RPA (Phosphatase 2A regulatory A subunit) in Oryza sativa [Q9S7C5]

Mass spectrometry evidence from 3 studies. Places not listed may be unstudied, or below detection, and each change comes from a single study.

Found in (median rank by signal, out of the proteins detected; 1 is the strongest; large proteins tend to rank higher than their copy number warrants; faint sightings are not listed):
• leaf [rank 770 of 5800 (2 studies, 770 to 780)]

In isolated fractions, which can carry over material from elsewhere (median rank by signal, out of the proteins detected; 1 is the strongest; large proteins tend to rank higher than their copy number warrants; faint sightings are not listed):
• leaf sheath, plasma membrane [rank 63 of 1900 (1 study)]
• leaf, plasma membrane [rank 66 of 2000 (1 study)]
• etiolated seedling, plasma membrane [rank 62 of 1500 (1 study)]